== Isoc2a – Isochorismatase domain containing 2A, Rattus norvegicus ==

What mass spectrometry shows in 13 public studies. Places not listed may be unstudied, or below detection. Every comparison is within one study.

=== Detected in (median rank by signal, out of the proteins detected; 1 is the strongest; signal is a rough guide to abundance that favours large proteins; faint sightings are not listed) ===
- cochlea: rank 560 of 2000 (1 study)
- left ventricle: rank 1000 of 5400 (1 study)
- right ventricle: rank 1200 of 5300 (1 study)
- kidney: rank 1200 of 3800 (2 studies, 1200 to 1300)
- right atrium: rank 1800 of 5700 (1 study)
- left atrium: rank 1900 of 5600 (1 study)
- submandibular gland: rank 1800 of 4700 (1 study)
- atrial cardiomyocytes: rank 2200 of 4400 (1 study)
- bone marrow mesenchymal stromal cells: rank 2900 of 7300 (1 study)
- testis: rank 2300 of 4400 (2 studies, 2100 to 2500)
- frontal cortex: rank 2800 of 4800 (1 study)
- NR8383 cells: rank 3200 of 6000 (1 study)
- spinal cord: rank 3500 of 6700 (2 studies, 2500 to 4400)
- lung: rank 3100 of 5100 (1 study)
- INS-1E cells: rank 6600 of 10000 (1 study)

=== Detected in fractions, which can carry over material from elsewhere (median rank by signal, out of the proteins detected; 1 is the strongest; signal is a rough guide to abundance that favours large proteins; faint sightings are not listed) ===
- outer renal cortex, depleted of abundant proteins: rank 370 of 1500 (1 study)
- juxtamedullary renal cortex, depleted of abundant proteins: rank 400 of 1500 (1 study)

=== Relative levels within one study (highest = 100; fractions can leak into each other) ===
- left ventricle 100, right ventricle 81, right atrium 49, left atrium 34
- kidney 100, testis 35, skeletal muscle 22, lung 22

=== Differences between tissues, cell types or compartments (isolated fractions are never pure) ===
- membrane fraction vs total lysate, in Rattus norvegicus INS-1E cells: 2.6x higher (n=3)
- left atrium vs left ventricle, in heart tissue of rats: 2.9x lower (n=3)
- lung vs kidney, in Rattus norvegicus: 4.6x lower (n=4)
- right atrium vs right ventricle, in heart tissue of rats: 1.7x lower (n=3)
- leg muscle vs kidney, in Rattus norvegicus: 4.1x lower (n=4)
- testis vs kidney, in Rattus norvegicus: 2.7x lower (n=4)